# Actin-binding LIM protein 1 (Ablim1) in Rattus norvegicus [A0A0G2JW01]

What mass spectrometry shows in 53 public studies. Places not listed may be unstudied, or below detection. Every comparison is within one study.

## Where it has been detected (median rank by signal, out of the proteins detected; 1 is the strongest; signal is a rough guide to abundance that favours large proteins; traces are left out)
- heart left ventricle: #400 of 3300 (5 studies, 140 to 500)
- atrial cardiomyocytes: #460 of 4400 (1 study)
- heart: #410 of 3200 (10 studies, middle half 340 to 500)
- visual cortex: #410 of 1900 (1 study)
- frontal cortex: #750 of 5800 (2 studies, 440 to 1000)
- cerebellum molecular layer: #960 of 5100 (1 study)
- cerebellar white matter: #1200 of 4900 (1 study)
- cardiomyocyte-neuron co-culture: #890 of 2500 (1 study)
- primitive heart tube: #1700 of 7100 (1 study)
- medial prefrontal cortex: #1400 of 4500 (1 study)
- trigeminal ganglion: #1500 of 4800 (1 study)
- spinal cord: #1800 of 6700 (2 studies, 1100 to 2500)
- neurointermediate lobe of pituitary: #2000 of 7400 (2 studies, 1600 to 2400)
- brain: #1800 of 6100 (2 studies, 1500 to 2200)
- nucleus accumbens: #1800 of 5900 (2 studies, 1700 to 1900)
- cortical neurons: #1500 of 3300 (2 studies, 1300 to 1600)
- medial amygdala: #1700 of 4500 (1 study)
- kidney: #2200 of 7300 (3 studies, 2100 to 2600)
- hippocampus: #1700 of 4200 (8 studies, middle half 1400 to 2000)
- submandibular gland: #1900 of 4700 (1 study)
- neocortex: #1600 of 3300 (1 study)
- lung: #2900 of 7600 (2 studies, 2600 to 3100)
- bone marrow mesenchymal stromal cells: #2800 of 7300 (1 study)
- liver: #2000 of 3500 (1 study)
- right ventricle: #2500 of 5300 (1 study)
- kidney tubules: #2800 of 5900 (1 study)
- heart primordium: #3100 of 7200 (1 study)
- left ventricle: #2900 of 5400 (1 study)
- glomerulus: #3200 of 6200 (1 study)
- right atrium: #3300 of 5700 (1 study)
- left atrium: #3500 of 5600 (1 study)

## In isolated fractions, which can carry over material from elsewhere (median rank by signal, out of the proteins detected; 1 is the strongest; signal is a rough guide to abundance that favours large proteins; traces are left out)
- frontal cortex, synaptosomes: #840 of 6700 (1 study)

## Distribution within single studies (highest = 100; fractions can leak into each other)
- right ventricle 100, left ventricle 65, right atrium 43, left atrium 42
- kidney 100, lung 73, skeletal muscle 47, testis 11

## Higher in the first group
- membrane-enriched fraction of rat L6 myoblast cell line differentiated into myotubes | 1 day of differentiation vs undifferentiated myoblasts | 1.6x (n=3)
- membrane-enriched fraction of rat L6 myoblast cell line differentiated into myotubes | 3 days of differentiation vs undifferentiated myoblasts | 1.9x (n=3)
- membrane-enriched fraction of rat L6 myoblast cell line differentiated into myotubes | 7-day myotubes vs undifferentiated myoblasts | 2.2x (n=3)

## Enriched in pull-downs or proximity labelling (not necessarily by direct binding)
- GST-14-3-3 epsilon pull-downs from cortical neuron lysate of embryonic rats | wild-type 14-3-3 pull-down vs K49E mutant 14-3-3 pull-down, both with vehicle | quantified only in WT vehicle (n=3)

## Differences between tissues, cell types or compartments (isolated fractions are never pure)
- femoral bone tissue of rats | defect callus with scaffold vs contralateral bone, non-diabetic rats, 21 days | 1.8x higher (n=4)
- Rattus norvegicus INS-1E cells | nucleus vs total lysate | 6.6x higher (n=3)
- heart tissue of rats | right atrium vs right ventricle | 2.1x lower (n=3)
- Rattus norvegicus | leg muscle vs kidney | 2x lower (n=4)
- Rattus norvegicus | testis vs kidney | 8.8x lower (n=4)

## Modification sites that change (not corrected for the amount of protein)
- S115 phosphorylation (A0A0G2JW01): differentiated rat L6 myotubes | hyperosmotic stress vs untreated | 1.6x higher (n=3)
- S119 phosphorylation (A0A0G2JW01): differentiated rat L6 myotubes | hyperosmotic stress vs untreated | 1.7x higher (n=3)
- S136 phosphorylation (A0A0G2JW01): differentiated rat L6 myotubes | hyperosmotic stress vs untreated | 2.1x higher (n=3)
- S139 phosphorylation (A0A0G2JW01): differentiated rat L6 myotubes | DNP vs untreated | 1.7x higher (n=4)
- S139 phosphorylation (A0A0G2JW01): differentiated rat L6 myotubes | hyperosmotic stress vs untreated | 2.5x higher (n=3)
- S142 phosphorylation (A0A0G2JW01): differentiated rat L6 myotubes | DNP vs untreated | 2.7x lower (n=4)
- S235 phosphorylation (A0A0G2JW01): differentiated rat L6 myotubes | aripiprazole vs untreated | 2.1x higher (n=4)
- S304 phosphorylation (A0A0G2JW01): differentiated rat L6 myotubes | hyperosmotic stress vs untreated | 2.3x lower (n=3)
- S326 phosphorylation (A0A0G2JW01): differentiated rat L6 myotubes | DNP vs untreated | 1.8x higher (n=4)
- S326 phosphorylation (A0A0G2JW01): differentiated rat L6 myotubes | hyperosmotic stress vs untreated | 4.4x lower (n=3)
- S51 phosphorylation (A0A0G2JW01): differentiated rat L6 myotubes | thapsigargin vs untreated | 1.8x lower (n=4)